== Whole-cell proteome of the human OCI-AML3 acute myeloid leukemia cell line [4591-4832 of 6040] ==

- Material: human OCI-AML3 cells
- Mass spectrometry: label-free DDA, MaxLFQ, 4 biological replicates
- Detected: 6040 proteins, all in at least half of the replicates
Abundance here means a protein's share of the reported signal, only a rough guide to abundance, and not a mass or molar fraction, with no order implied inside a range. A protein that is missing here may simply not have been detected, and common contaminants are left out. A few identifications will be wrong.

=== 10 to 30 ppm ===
- ACAP1 Arf-GAP with coiled-coil, ANK repeat and PH domain-containing protein 1
- ACP3 Prostatic acid phosphatase
- ACYP2 Acylphosphatase-2
- AFG2B ATPase family gene 2 protein homolog B
- AIDA Axin interactor, dorsalization-associated protein
- ALG3 Dol-P-Man:Man(5)GlcNAc(2)-PP-Dol alpha-1,3-mannosyltransferase
- ANKRD28 Serine/threonine-protein phosphatase 6 regulatory ankyrin repeat subunit A
- AP1S2 AP-1 complex subunit sigma-2
- ARL14EP ARL14 effector protein
- ARL6IP6 ADP-ribosylation factor-like protein 6-interacting protein 6
- ARSA Arylsulfatase A
- ATG16L1 Autophagy-related protein 16-1
- ATG4B Cysteine protease ATG4B
- AVL9 Late secretory pathway protein AVL9 homolog
- BCKDK Branched-chain alpha-ketoacid dehydrogenase kinase
- BCL7C B-cell CLL/lymphoma 7 protein family member C
- BLOC1S2 Biogenesis of lysosome-related organelles complex 1 subunit 2
- BLOC1S3 Biogenesis of lysosome-related organelles complex 1 subunit 3
- CACTIN Splicing factor Cactin
- CAPN12 Calpain-12
- CCDC117 Coiled-coil domain-containing protein 117
- CD33 Myeloid cell surface antigen CD33
- CHMP3 Charged multivesicular body protein 3
- CHST13 Carbohydrate sulfotransferase 13
- CLSPN Claspin
- CMC2 COX assembly mitochondrial protein 2 homolog
- CMPK2 UMP-CMP kinase 2, mitochondrial
- CPQ Carboxypeptidase Q
- DERPC Decreased expression in renal and prostate cancer protein
- DIS3L DIS3-like exonuclease 1
- DMAC2 Distal membrane-arm assembly complex protein 2
- DUS1L tRNA-dihydrouridine(16/17) synthase [NAD(P)(+)]-like
- EIF4ENIF1 Eukaryotic translation initiation factor 4E transporter
- ELP6 Elongator complex protein 6
- ERCC1 DNA excision repair protein ERCC-1
- ERI3 ERI1 exoribonuclease 3
- F8A1 40-kDa huntingtin-associated protein
- FBXO6 F-box only protein 6
- FBXW9 F-box/WD repeat-containing protein 9
- FKBP11 Peptidyl-prolyl cis-trans isomerase FKBP11
- FOXK2 Forkhead box protein K2
- GBP4 Guanylate-binding protein 4
- GCAT 2-amino-3-ketobutyrate coenzyme A ligase, mitochondrial
- GDPGP1 GDP-D-glucose phosphorylase 1
- GEMIN6 Gem-associated protein 6
- GEMIN8 Gem-associated protein 8
- GPATCH11 G patch domain-containing protein 11
- GPRASP2 G-protein coupled receptor-associated sorting protein 2
- GTF2A2 Transcription initiation factor IIA subunit 2
- GTF2H3 General transcription factor IIH subunit 3
- HAUS5 HAUS augmin-like complex subunit 5
- HPS3 BLOC-2 complex member HPS3
- INPP1 Inositol polyphosphate 1-phosphatase
- KDELR2 ER lumen protein-retaining receptor 2
- KLHDC4 Kelch domain-containing protein 4
- KMT2B Histone-lysine N-methyltransferase 2B
- LAGE3 EKC/KEOPS complex subunit LAGE3
- LLPH Protein LLP homolog
- LRIF1 Ligand-dependent nuclear receptor-interacting factor 1
- MED28 Mediator of RNA polymerase II transcription subunit 28
- MED6 Mediator of RNA polymerase II transcription subunit 6
- MPHOSPH6 M-phase phosphoprotein 6
- MPV17 Mitochondrial inner membrane protein Mpv17
- MRPL21 Large ribosomal subunit protein bL21m
- NAF1 H/ACA ribonucleoprotein complex non-core subunit NAF1
- NDRG2 Protein NDRG2
- NEPRO Nucleolus and neural progenitor protein
- NFX1 Transcriptional repressor NF-X1
- NLRP3 NACHT, LRR and PYD domains-containing protein 3
- NPRL2 GATOR1 complex protein NPRL2
- NUBPL Iron-sulfur cluster transfer protein NUBPL
- NUP42 Nucleoporin NUP42
- ODF2 Outer dense fiber protein 2
- OFD1 Centriole and centriolar satellite protein OFD1
- PAPOLG Poly(A) polymerase gamma
- PARG Poly(ADP-ribose) glycohydrolase
- PDSS2 All trans-polyprenyl-diphosphate synthase PDSS2
- PDXP Chronophin
- PIEZO1 Piezo-type mechanosensitive ion channel component 1
- PIK3R2 Phosphatidylinositol 3-kinase regulatory subunit beta
- PPP1R11 E3 ubiquitin-protein ligase PPP1R11
- PPP1R12C Protein phosphatase 1 regulatory subunit 12C
- PPP2CB Serine/threonine-protein phosphatase 2A catalytic subunit beta isoform
- PRNP Major prion protein
- PTPN9 Tyrosine-protein phosphatase non-receptor type 9
- RAD51AP1 RAD51-associated protein 1
- RBM38/RBM24 RNA-binding protein 38
- REL Proto-oncogene c-Rel
- ROMO1 Reactive oxygen species modulator 1
- SASH1 SAM and SH3 domain-containing protein 1
- SCD Stearoyl-CoA desaturase
- SELENOO Protein adenylyltransferase SelO, mitochondrial
- SENP1 Sentrin-specific protease 1
- SENP3 Sentrin-specific protease 3
- SERINC1 Serine incorporator 1
- SGF29 SAGA-associated factor 29
- SLC12A2 Solute carrier family 12 member 2
- SMIM11 Small integral membrane protein 11
- SYVN1 E3 ubiquitin-protein ligase synoviolin
- TADA3 Transcriptional adapter 3
- TAOK1 Serine/threonine-protein kinase TAO1
- TBCEL Tubulin-specific chaperone cofactor E-like protein
- TIMM17A Mitochondrial import inner membrane translocase subunit Tim17-A
- TMEM161A Transmembrane protein 161A
- TMUB1 Transmembrane and ubiquitin-like domain-containing protein 1
- TNIP1 TNFAIP3-interacting protein 1
- TRIM11 E3 ubiquitin-protein ligase TRIM11
- TRIM5 Tripartite motif-containing protein 5
- TSEN54 tRNA-splicing endonuclease subunit Sen54
- TTC17 Tetratricopeptide repeat protein 17
- UBR3 E3 ubiquitin-protein ligase UBR3
- UIMC1 BRCA1-A complex subunit RAP80
- USP13 Ubiquitin carboxyl-terminal hydrolase 13
- VAMP4 Vesicle-associated membrane protein 4
- VEZF1 Vascular endothelial zinc finger 1
- VPS13D Intermembrane lipid transfer protein VPS13D
- VPS8 Vacuolar protein sorting-associated protein 8 homolog
- WIPI2 WD repeat domain phosphoinositide-interacting protein 2
- XYLB Xylulose kinase
- ZFPL1 Zinc finger protein-like 1

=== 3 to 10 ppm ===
- ABL1 Tyrosine-protein kinase ABL1
- ACP2 Lysosomal acid phosphatase
- ACTR5 Actin-related protein 5
- ADAM17 Disintegrin and metalloproteinase domain-containing protein 17
- ADD3 Gamma-adducin
- ALG13 UDP-N-acetylglucosamine transferase subunit ALG13
- ALG6 Dolichyl pyrophosphate Man9GlcNAc2 alpha-1,3-glucosyltransferase
- ALG8 Dolichyl pyrophosphate Glc1Man9GlcNAc2 alpha-1,3-glucosyltransferase
- AMPD3 AMP deaminase 3
- ANKRD13D Ankyrin repeat domain-containing protein 13D
- ANKZF1 tRNA endonuclease ANKZF1
- APBA2 Amyloid-beta A4 precursor protein-binding family A member 2
- ARFIP2 Arfaptin-2
- ARL2BP ADP-ribosylation factor-like protein 2-binding protein
- ATAD3B ATPase family AAA domain-containing protein 3B
- ATF1 Cyclic AMP-dependent transcription factor ATF-1
- ATP2C1 Calcium-transporting ATPase type 2C member 1
- AZI2 5-azacytidine-induced protein 2
- BAG4 BAG family molecular chaperone regulator 4
- BLOC1S4 Biogenesis of lysosome-related organelles complex 1 subunit 4
- C12orf57 Protein C10
- CASC3 Protein CASC3
- CBR4 3-oxoacyl-[acyl-carrier-protein] reductase
- CBX8 Chromobox protein homolog 8
- CCDC59 Thyroid transcription factor 1-associated protein 26
- CD180 CD180 antigen
- CD55 Complement decay-accelerating factor
- CEP41 Centrosomal protein of 41 kDa
- CEP97 Centrosomal protein of 97 kDa
- CNST Consortin
- COG3 Conserved oligomeric Golgi complex subunit 3
- CSNK1G2 Casein kinase I isoform gamma-2
- CWC25 Pre-mRNA-splicing factor CWC25 homolog
- DAG1 Dystroglycan 1
- DDX19B ATP-dependent RNA helicase DDX19B
- DHRS7 Dehydrogenase/reductase SDR family member 7
- DHX33 ATP-dependent RNA helicase DHX33
- DHX35 Probable ATP-dependent RNA helicase DHX35
- DIPK2A Divergent protein kinase domain 2A
- DSCC1 Sister chromatid cohesion protein DCC1
- DVL2 Segment polarity protein dishevelled homolog DVL-2
- ELOVL5 Very long chain fatty acid elongase 5
- F5GX68
- FBN2 Fibrillin-2
- FBXL6 F-box/LRR-repeat protein 6
- FBXO7 F-box only protein 7
- FCF1 rRNA-processing protein FCF1 homolog
- FPGS Folylpolyglutamate synthase, mitochondrial
- FTSJ1 tRNA (cytidine(32)/guanosine(34)-2'-O)-methyltransferase
- FXN Frataxin, mitochondrial
- GCC2 GRIP and coiled-coil domain-containing protein 2
- GINS1 DNA replication complex GINS protein PSF1
- GMEB1 Glucocorticoid modulatory element-binding protein 1
- GNB1L Guanine nucleotide-binding protein subunit beta-like protein 1
- GOLM2 Protein GOLM2
- GOLT1B Vesicle transport protein GOT1B
- GPALPP1 GPALPP motifs-containing protein 1
- GUF1 Translation factor GUF1, mitochondrial
- HEATR6 HEAT repeat-containing protein 6
- HINT3 Adenosine 5'-monophosphoramidase HINT3
- IRAK1 Interleukin-1 receptor-associated kinase 1
- JUNB Transcription factor JunB
- LMF2 Lipase maturation factor 2
- MACROD1 ADP-ribose glycohydrolase MACROD1
- MALSU1 Mitochondrial assembly of ribosomal large subunit protein 1
- MANBA Beta-mannosidase
- MEAF6 Chromatin modification-related protein MEAF6
- MICALL1 MICAL-like protein 1
- MIS18A Protein Mis18-alpha
- MPP1 55 kDa erythrocyte membrane protein
- MRPL32 Large ribosomal subunit protein bL32m
- MTIF2 Translation initiation factor IF-2, mitochondrial
- MTMR9 Myotubularin-related protein 9
- MYLK Myosin light chain kinase, smooth muscle
- N4BP1 NEDD4-binding protein 1
- NSL1 Kinetochore-associated protein NSL1 homolog
- NSUN6 tRNA (cytosine(72)-C(5))-methyltransferase NSUN6
- ODR4 Protein odr-4 homolog
- OPA3 Optic atrophy 3 protein
- PCGF6 Polycomb group RING finger protein 6
- PDE4DIP Myomegalin
- PHF8 Histone lysine demethylase PHF8
- PIGU GPI-anchor transamidase component PIGU
- PIP4K2C Phosphatidylinositol 5-phosphate 4-kinase type-2 gamma
- PIP4P1 Type 1 phosphatidylinositol 4,5-bisphosphate 4-phosphatase
- PMS1 PMS1 protein homolog 1
- POMK Protein O-mannose kinase
- PRPF18 Pre-mRNA-splicing factor 18
- PTEN Phosphatidylinositol 3,4,5-trisphosphate 3-phosphatase and dual-specificity protein phosphatase PTEN
- RAMAC RNA guanine-N7 methyltransferase activating subunit
- RCHY1 RING finger and CHY zinc finger domain-containing protein 1
- RETREG3 Reticulophagy regulator 3
- RRN3 RNA polymerase I-specific transcription initiation factor RRN3
- RTN4IP1 NAD(P)H oxidoreductase RTN4IP1, mitochondrial
- SBF1 Myotubularin-related protein 5
- SCRN2 Secernin-2
- SDR39U1 Epimerase family protein SDR39U1
- SHPRH E3 ubiquitin-protein ligase SHPRH
- SHQ1 Protein SHQ1 homolog
- SLC12A9 Solute carrier family 12 member 9
- SLC19A1 Reduced folate transporter
- SLC25A46 Mitochondrial outer membrane protein SLC25A46
- SLC30A1 Proton-coupled zinc antiporter SLC30A1
- SLC39A14 Metal cation symporter ZIP14
- SREK1IP1 Protein SREK1IP1
- STK17B Serine/threonine-protein kinase 17B
- SUN1 SUN domain-containing protein 1
- TARBP2 RISC-loading complex subunit TARBP2
- TBC1D31 TBC1 domain family member 31
- TCAF1 TRPM8 channel-associated factor 1
- TMEM106B Transmembrane protein 106B
- TMEM87B Transmembrane protein 87B
- TNFRSF10B Tumor necrosis factor receptor superfamily member 10B
- TRADD Tumor necrosis factor receptor type 1-associated DEATH domain protein
- TRAPPC2L Trafficking protein particle complex subunit 2-like protein
- UQCC2 Ubiquinol-cytochrome c reductase complex assembly factor 2
- VPS50 Syndetin
- WASF1 Actin-binding protein WASF1
- WDR89 WD repeat-containing protein 89
- ZBTB8OS Protein archease
- ZNF217 Zinc finger protein 217
- ZNF460 Zinc finger protein 460